# Xenopus laevis XELAEV_18000200mg Glyceraldehyde-3-phosphate dehydrogenase

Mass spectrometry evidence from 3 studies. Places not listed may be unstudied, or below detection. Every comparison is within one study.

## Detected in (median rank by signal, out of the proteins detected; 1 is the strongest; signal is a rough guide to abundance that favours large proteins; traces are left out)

D11 blastomere  #31 of 430 (1 study)
oocytes  #2600 of 5100 (1 study)

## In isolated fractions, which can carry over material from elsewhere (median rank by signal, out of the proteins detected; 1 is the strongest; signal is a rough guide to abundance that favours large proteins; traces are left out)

egg extract, chromatin  #42 of 460 (1 study)